## Homo sapiens APOC1 (Apolipoprotein C-I)

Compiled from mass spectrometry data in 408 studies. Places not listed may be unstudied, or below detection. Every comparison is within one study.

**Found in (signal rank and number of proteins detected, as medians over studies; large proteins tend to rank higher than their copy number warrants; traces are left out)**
  aortic valve [#31 of 3800 (1 study)]
  infected red blood cells (Plasmodium falciparum with Homo sapiens) [#46 of 1900 (1 study)]
  surgical drain fluid [#48 of 1700 (1 study)]
  femoral artery [#110 of 3600 (1 study)]
  intestine [#93 of 2200 (1 study)]
  drain fluid [#79 of 1500 (1 study)]
  occipital artery [#160 of 4200 (1 study)]
  blood plasma (Homo sapiens with Severe acute respiratory syndrome coronavirus 2) [#47 of 290 (1 study)]
  mural thrombus [#120 of 1700 (1 study)]
  temporal artery [#190 of 4200 (1 study)]
  hepatocyte spheroids [#170 of 3200 (3 studies, 170 to 310)]
  follicular fluid [#82 of 590 (2 studies, 51 to 110)]
  blood serum [#62 of 310 (36 studies, middle half 40 to 78)]
  blood plasma [#65 of 320 (74 studies, middle half 39 to 94)]
  gingival crevicular fluid (Homo sapiens with microbial community) [#180 of 2500 (1 study)]
  synovial fluid [#76 of 310 (3 studies, 60 to 140)]
  intervertebral disc [#180 of 1400 (1 study)]
  seroma fluid [#69 of 210 (1 study)]
  synovial membrane [#410 of 7000 (1 study)]
  cord blood plasma [#64 of 150 (1 study)]
  IVF culture medium [#51 of 88 (1 study)]
  carotid artery [#260 of 2200 (1 study)]
  carotid atherosclerotic plaque [#330 of 3000 (2 studies, 170 to 500)]
  sonicate fluid [#320 of 2700 (1 study)]
  outer annulus fibrosus [#240 of 1500 (1 study)]
  cerebrospinal fluid [#180 of 860 (24 studies, middle half 160 to 250)]
  left atrium [#480 of 5300 (1 study)]
  subcutaneous adipose tissue [#380 of 3100 (4 studies, 220 to 790)]
  dermal interstitial fluid [#150 of 480 (1 study)]
  arterial media [#180 of 670 (1 study)]
  blood [#230 of 950 (3 studies, 51 to 280)]
  head and neck squamous cell carcinoma tumor [#730 of 9200 (1 study)]
  exhaled breath condensate [#140 of 270 (1 study)]
  naive T cells [#640 of 5400 (1 study)]
  bronchoalveolar lavage fluid (Homo sapiens with Severe acute respiratory syndrome coronavirus 2) [#250 of 720 (1 study)]
  aqueous humor [#250 of 740 (6 studies, 170 to 340)]
  breast [#720 of 5900 (3 studies, 430 to 1300)]
  bile duct [#640 of 4600 (1 study)]
  lens capsule [#250 of 680 (2 studies, 190 to 300)]
  intervertebral disc (Homo sapiens with Mycobacterium tuberculosis) [#360 of 1400 (1 study)]
  exhaled breath condensate (Homo sapiens with Mycobacterium tuberculosis) [#150 of 240 (1 study)]
  vitreous humor [#240 of 600 (4 studies, 170 to 410)]
  liver metastasis [#820 of 7000 (1 study)]
  wound fluid [#270 of 750 (1 study)]
  meninges [#570 of 3100 (1 study)]
  right atrium [#740 of 5200 (2 studies, 590 to 900)]
  lung [#750 of 4600 (6 studies, 130 to 3200)]
  visceral adipose tissue [#540 of 2300 (3 studies, 500 to 680)]
  bronchoalveolar lavage fluid [#440 of 1400 (4 studies, 70 to 880)]
  vertebra [#900 of 5700 (1 study)]
  jejunal mucosa [#980 of 6400 (1 study)]
  right atrial appendage [#790 of 3900 (1 study)]
  mitral valve [#560 of 1900 (2 studies, 270 to 850)]
  pancreatic tumor [#1300 of 8200 (2 studies, 400 to 2100)]
  infrarenal aorta [#670 of 2300 (1 study)]
  inner annulus fibrosus [#440 of 970 (1 study)]
  amniotic fluid cells [#590 of 1800 (3 studies, 230 to 880)]
  myocardium [#1100 of 6000 (1 study)]
  ovarian tumor [#1300 of 7300 (3 studies, 1200 to 3400)]
  colon submucosa/wall [#850 of 3000 (1 study)]
  thrombus [#740 of 2300 (1 study)]
  skull [#1000 of 4200 (2 studies, 510 to 1500)]
  nasal secretions [#600 of 1400 (1 study)]
  colon [#1100 of 4400 (5 studies, 530 to 3100)]
  red blood cells [#500 of 930 (1 study)]
  liver [#1100 of 4800 (18 studies, middle half 810 to 1600)]
  vertebra bone marrow [#1200 of 5400 (1 study)]
  pleura [#1200 of 5500 (1 study)]
  pelvis bone marrow [#1300 of 5500 (1 study)]
  hepatocytes [#1100 of 4100 (5 studies, 390 to 1300)]
  tear fluid [#990 of 3100 (4 studies, 180 to 1600)]
  peripheral blood mononuclear cells [#1500 of 6500 (2 studies, 380 to 2500)]
  glomeruli [#1100 of 3800 (2 studies, 1100 to 1200)]
  lung tumor [#1500 of 6600 (3 studies, 720 to 3300)]
  dermis [#530 of 810 (1 study)]
  muscle-tendon tissue [#1000 of 3000 (1 study)]
  nasal mucosa [#1200 of 4000 (1 study)]
  tumor interstitial fluid [#900 of 2200 (1 study)]
  uterine fluid [#940 of 2400 (1 study)]
  ovarian carcinoma [#1300 of 4400 (1 study)]
  craniopharyngioma [#1200 of 3600 (1 study)]
  pancreatic stroma [#880 of 2000 (1 study)]
  metastatic pancreatic ductal adenocarcinoma tumor [#1600 of 7000 (1 study)]
  interventricular septum [#1500 of 5400 (1 study)]
  lymph node perfusate [#780 of 1500 (1 study)]
  NP/inner annulus fibrosus [#650 of 990 (1 study)]
  skeletal muscle fibers [#930 of 2000 (4 studies, 520 to 1400)]
  esophageal epithelium [#1100 of 2500 (1 study)]
  skull bone marrow [#1400 of 4300 (1 study)]
  adrenal gland [#1800 of 6900 (2 studies, 1700 to 1900)]
  sputum [#850 of 1500 (2 studies, 200 to 1500)]
  anterior lens capsule [#1600 of 5500 (1 study)]
  left ventricle myocardium [#940 of 1800 (2 studies, 490 to 1400)]
  liver spheroids [#1300 of 3700 (2 studies, 310 to 2400)]
  olfactory mucosa [#1300 of 3300 (1 study)]
  skeletal muscle [#1100 of 2400 (6 studies, 600 to 1800)]
  skin [#1400 of 3400 (7 studies, 220 to 3000)]
  heart [#1600 of 4300 (2 studies, 510 to 2600)]
  colorectal tumor [#1500 of 4000 (3 studies, 1400 to 1700)]
  thyroid gland [#1500 of 4100 (2 studies, 990 to 2100)]
  type 1 skeletal muscle fibers [#1100 of 1900 (1 study)]
  paraganglioma [#1400 of 3500 (1 study)]
  urine [#1200 of 2300 (4 studies, 100 to 1400)]
  pelvis [#1900 of 5400 (1 study)]
  ileum [#1500 of 3500 (1 study)]
  breast tumor [#1500 of 2900 (3 studies, 1100 to 1600)]
  type 2 skeletal muscle fibers [#1200 of 1900 (1 study)]
  soleus muscle [#1900 of 4700 (2 studies, 880 to 2900)]
  blood platelets [#1700 of 3700 (2 studies, 900 to 2400)]
  thoracic aorta [#2300 of 6800 (1 study)]
  heart left ventricle [#2300 of 6800 (2 studies, 1100 to 3600)]
  esophagus [#2000 of 4600 (2 studies, 1600 to 2400)]
  colon mucosa [#2000 of 4600 (2 studies, 1700 to 2400)]
  Burkitt lymphoma tumor [#2100 of 4900 (1 study)]
  trigeminal ganglion [#1400 of 2300 (1 study)]
  primary hepatocytes [#2200 of 4900 (3 studies, 290 to 2500)]
  fibroblastic foci [#1800 of 2700 (1 study)]
  kidney tubulointerstitium [#2900 of 6800 (1 study)]
  urinary bladder [#2400 of 4600 (1 study)]
  left ventricle [#2500 of 5000 (5 studies, 810 to 3600)]
  glioblastoma tumor [#2100 of 3100 (1 study)]
  cerebral cortex [#3100 of 5600 (1 study)]
  melanoma [#3300 of 6100 (2 studies, 3200 to 3300)]
  bone marrow plasma cells [#3200 of 5900 (1 study)]
  frontal cortex [#2900 of 4100 (1 study)]
  oral squamous cell carcinoma [#3000 of 4600 (1 study)]
  exocrine pancreas parenchyma [#3500 of 5900 (1 study)]
  testis [#3600 of 5700 (1 study)]
  medulloblastoma [#4200 of 7200 (1 study)]
  brain [#4300 of 6300 (1 study)]

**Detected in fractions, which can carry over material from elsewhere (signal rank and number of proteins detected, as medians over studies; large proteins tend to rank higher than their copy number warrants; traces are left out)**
  blood plasma, HDL [#5 of 200 (1 study)]
  ascites, extracellular vesicles [#24 of 1500 (1 study)]
  blood plasma, perchloric acid-soluble fraction [#36 of 660 (1 study)]
  blood serum, IgA1 immune complex fraction [#11 of 45 (1 study)]
  ascites, soluble fraction [#34 of 380 (1 study)]
  blood plasma, bead-enriched proteins [#30 of 240 (1 study)]
  cerebrospinal fluid, bead-enriched fraction [#65 of 880 (1 study)]
  blood plasma, extracellular vesicles (Homo sapiens with Leishmania infantum) [#41 of 300 (1 study)]
  primary hepatocytes, culture medium [#70 of 870 (1 study)]
  blood plasma, depleted of abundant proteins [#56 of 540 (35 studies, middle half 34 to 78)]
  blood serum, depleted of abundant proteins [#60 of 500 (14 studies, middle half 22 to 97)]
  blood plasma, extracellular vesicles [#78 of 730 (12 studies, middle half 46 to 140)]
  blood serum, pH 7 detergent phase fraction [#41 of 170 (1 study)]
  blood plasma, extracellular vesicles (Homo sapiens with Mycobacterium tuberculosis) [#38 of 140 (1 study)]
  musculoskeletal amyloidoma, Congo red-positive regions [#56 of 260 (1 study)]
  ascites, depleted of abundant proteins [#78 of 420 (1 study)]
  lung, soluble fraction [#180 of 2300 (1 study)]
  adipocytes, extracellular vesicles [#130 of 920 (1 study)]
  appendix, lysosome-enriched fraction [#230 of 2100 (1 study)]
  amniotic fluid, extracellular vesicles [#290 of 3400 (3 studies, 27 to 310)]
  liver, microsomes [#330 of 3800 (1 study)]
  lung, extracellular vesicles [#240 of 1800 (1 study)]
  aortic valve, core matrisome extract [#170 of 740 (1 study)]
  neuroblastoma xenograft, plasma membrane [#530 of 4300 (1 study)]
  carotid atherosclerotic plaque, extracellular vesicles [#280 of 1100 (1 study)]
  urine, extracellular vesicles [#410 of 1800 (2 studies, 150 to 670)]
  cerebrospinal fluid, extracellular vesicles [#370 of 1300 (1 study)]
  liver, low-speed pellet [#690 of 3600 (1 study)]
  platelets, secretome [#560 of 1900 (1 study)]
  breast adipose tissue, extracellular vesicles [#650 of 2300 (1 study)]
  cerebral cortex, microvessels [#1700 of 6100 (1 study)]

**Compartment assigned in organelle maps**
  nucleus (UniProt gives secreted) [SGBS adipocytes]

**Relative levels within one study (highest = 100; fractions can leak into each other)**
  hepatocytes 100, Kupffer cells 7
  skull 100, vertebra 51, pelvis 20
  white adipose tissue 100, stromal vascular fraction 39, adipocytes 35
  blood plasma 100, dermal interstitial fluid 5, red blood cells 1

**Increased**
  refeeding vs caloric restriction — blood plasma of healthy normal-weight young men — 2.7× (n=10)
  MIS-C fully recovered vs MIS-C acute stage — blood plasma of children — 2.9× (n=8)
  third trimester vs first trimester, unassisted conception — blood plasma of women with a live birth after infertility — 1.6× (n=4)
  subarachnoid hemorrhage vs control — cerebrospinal fluid from human patients — 2.9× (n=4)
  formalin-fixed paraffin-embedded vs fresh frozen preservation — WHO grade I meningioma tumour tissue from patients — 1.8× (n=8)
  2 days after wounding vs 1 day after wounding — full-thickness skin biopsies from leg wounds of healthy older adults — 2.4× (n=14)
  7 days after wounding vs 1 day after wounding — full-thickness skin biopsies from leg wounds of healthy older adults — 2.2× (n=14)
  CKD stage 5 vs CKD stage 1 — urine of adult people — 4.7× (n=9)
  recipients 4 weeks after transplantation vs donors before transplantation — urine of people in living kidney transplantation — 8.6× (n=23)
  reconditioning with whole blood vs decellularized — tissue-engineered human veins — 7.5× (n=15)

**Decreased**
  adrenocortical tumour vs normal adrenal tissue — adrenal gland tissue from children — 2.5× (n=32)
  acute-phase COVID-19 vs recovery phase — blood plasma proteins enriched on silica beads from COVID-19 patients — 2.6× (n=16)
  COVID-19 pneumonia vs healthy donors — Top14 abundant-protein-depleted blood plasma from adult humans — 3.6× (n=10)
  caloric restriction vs baseline diet — blood plasma of healthy normal-weight young men — 2.7× (n=10)
  MIS-C acute stage vs febrile viral infection — blood plasma of children — 1.9× (n=16)
  gastric carcinoma after surgery vs healthy controls — low molecular weight protein fraction of human serum — 1.7× (n=13)
  COVID-19 patients vs healthy controls — high-abundance-protein-depleted serum from adult humans — 2.8× (n=7)
  triple-negative breast tumor vs matched adjacent non-tumor tissue — surgically resected breast tissue from patients with triple-negative breast cancer — 2.6× (n=9)
  development group (neonates and infants) vs children and adults — brain microvessels isolated from post-mortem human cortex — 3.6× (n=10)
  colorectal cancer tumor vs adjacent normal tissue — colon tissue from colorectal cancer patients — 1.6× (n=45)
  serum-free substitute vs fetal bovine serum at seeding, 1 week culture — 3D spheroids of primary human hepatocytes — 2.1× (n=4)
  serum-free substitute vs fetal bovine serum at seeding, 2 weeks culture — 3D spheroids of primary human hepatocytes — 2.5× (n=4)
  serum-free substitute vs fetal bovine serum at seeding, 3 weeks culture — 3D spheroids of primary human hepatocytes — 2× (n=4)
  free fatty acids vs normal medium — 3D primary human hepatocyte liver spheroids — 1.8× (n=6)
  lung adenocarcinoma vs matched adjacent normal lung — surgically resected lung tissue from lung adenocarcinoma patients — 2.6× (n=22)
  lung tumor vs normal tumor-adjacent tissue — lung tissue of non-small cell lung cancer patients — 1.7× (n=25)
  abrocitinib 4 weeks vs before treatment, lesional skin — skin tape strips from adults with moderate-to-severe atopic dermatitis, abrocitinib arm — 2.5× (n=11)

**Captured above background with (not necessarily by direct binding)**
  OxPAPC liposome pull-down vs PAPC liposome pull-down, SDS eluate — streptavidin-bead pull-downs from pooled human blood plasma — 2.1× (n=3)
  UV photo-crosslinked vs non-crosslinked — human serum proteins bound to AmBisome liposomes — 3.1× (n=6, technical repeats)

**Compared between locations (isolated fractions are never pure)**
  adipocyte-fraction EVs vs stromal vascular fraction EVs — Homo sapiens extracellular vesicles — 2.6× higher (n=11)
  IgA1 immune complex fraction vs monomeric IgA1 fraction — Homo sapiens blood serum — 52× higher (n=11)
  dermal interstitial fluid vs blood plasma — Homo sapiens — 13× lower (n=5)
  liver sinusoidal endothelial cells vs hepatocytes — Homo sapiens — quantified only in Hepatocytes (n=3)
  red blood cells vs dermal interstitial fluid — Homo sapiens — 31× lower (n=5)
  skull vs pelvis — Homo sapiens — 4.6× higher (n=15)
  subacromial bursa vs supraspinatus tendon — Homo sapiens — 3× lower (n=7)
  synovial fluid vs blood plasma — Homo sapiens — 2.3× lower (n=9)
  whole adipose tissue vs stromal vascular fraction — Homo sapiens — 2.7× higher (n=7)